# AKR1B1 – Aldo-keto reductase family 1 member B1, Bos taurus [P16116]

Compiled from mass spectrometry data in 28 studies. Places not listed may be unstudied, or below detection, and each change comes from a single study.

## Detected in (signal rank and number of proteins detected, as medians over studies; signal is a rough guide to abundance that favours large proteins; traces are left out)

  oocytes — #14 of 700 (2 studies, 13 to 16)
  anterior pituitary — #40 of 3800 (1 study)
  4-6 cell embryo — #51 of 1600 (1 study)
  embryo — #56 of 1700 (1 study)
  8-12 cell embryo — #65 of 1600 (1 study)
  blastocyst — #76 of 2200 (2 studies, 47 to 100)
  cumulus cells — #83 of 2100 (1 study)
  granulosa cells — #190 of 4100 (1 study)
  MDBK cells (Bos taurus with Caprine alphaherpesvirus 1) — #270 of 3100 (1 study)
  arcuate nucleus — #320 of 4300 (1 study)
  MDBK cells — #280 of 3100 (1 study)
  longissimus thoracis muscle — #130 of 600 (1 study)
  endometrial epithelial cells — #240 of 1700 (1 study)
  vitreous humor — #200 of 1200 (1 study)
  testis — #390 of 4400 (1 study)
  skeletal muscle — #200 of 940 (1 study)
  corpus luteum — #280 of 1700 (1 study)
  sperm — #320 of 1700 (3 studies, 220 to 420)
  myoblasts — #680 of 4800 (1 study)
  kidney — #840 of 5200 (1 study)
  rumen wall — #280 of 560 (1 study)
  cerebral cortex — #470 of 1200 (1 study)
  liver — #460 of 720 (1 study)
  submandibular gland — #970 of 3100 (1 study)
  rumen epithelium — #1100 of 3000 (1 study)

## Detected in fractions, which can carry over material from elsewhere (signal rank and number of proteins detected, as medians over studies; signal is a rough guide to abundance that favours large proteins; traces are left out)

  seminal plasma, extracellular vesicles — #28 of 1800 (1 study)
  uterine fluid, extracellular vesicles — #75 of 2100 (1 study)
  lens cortex, soluble fraction — #45 of 710 (1 study)
  lens cortex, insoluble fraction — #250 of 1200 (1 study)

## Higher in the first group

  corpus luteum of German Fleckvieh dairy cows; estrous cycle day 8-12 vs day 5-7: 1.8-fold (n=8)
  small extracellular vesicles isolated by ultracentrifugation from foetal bovine serum; heat inactivation after EV depletion vs no heat inactivation: 5.3-fold (n=3)
  small extracellular vesicles isolated by ultracentrifugation from foetal bovine serum; heat inactivation after EV depletion vs heat inactivation before EV depletion: 3-fold (n=3)

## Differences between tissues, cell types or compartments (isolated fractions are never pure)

  insoluble fraction of lens cortex fiber cells from bovine lenses; outer cortex region 1 vs outer cortex region 2: 6.5-fold higher (n=4)
  soluble fraction of lens cortex fiber cells from bovine lenses; outer cortex region 1 vs outer cortex region 2: 2-fold higher (n=4)